POX22.3 Peroxidase 22.3 in Oryza sativa [Q7F1U0]

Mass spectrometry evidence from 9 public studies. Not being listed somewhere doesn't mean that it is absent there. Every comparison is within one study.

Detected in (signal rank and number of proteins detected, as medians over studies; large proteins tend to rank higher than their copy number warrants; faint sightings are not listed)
leaf (Oryza sativa with Magnaporthe oryzae) | rank 37 of 2300 (1 study)
leaf (Oryza sativa with Schizotetranychus oryzae) | rank 53 of 510 (1 study)
seedling | rank 180 of 4200 (1 study)
leaf | rank 260 of 6200 (7 studies, 100 to 4000)
shoot | rank 460 of 4300 (1 study)
shoot (Oryza sativa with Rhizoctonia solani) | rank 490 of 4300 (1 study)

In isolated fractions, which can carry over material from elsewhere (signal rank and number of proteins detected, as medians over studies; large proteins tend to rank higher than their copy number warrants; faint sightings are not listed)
shoot, extracellular vesicles (Oryza sativa with Rhizoctonia solani) | rank 930 of 3300 (1 study)
shoot, extracellular vesicles | rank 1200 of 3900 (1 study)

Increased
Schizotetranychus oryzae infestation vs control [leaves of greenhouse-grown Oryza sativa cv. Nipponbare plants]: 3.2-fold (n=3)
150 mM NaCl (12 h) vs untreated [leaves of two-week-old hydroponically grown rice plants]: 2.3-fold (n=3)